EIF1 (SUI1 domain-containing protein), Felis catus [A0ABI7Z467]

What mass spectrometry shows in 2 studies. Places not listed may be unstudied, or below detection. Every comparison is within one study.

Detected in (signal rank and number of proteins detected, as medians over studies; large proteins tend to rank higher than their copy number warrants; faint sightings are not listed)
- skeletal muscle: #610 of 2100 (1 study)
- renal cortex: #1300 of 2600 (1 study)
- renal medulla: #1500 of 2400 (1 study)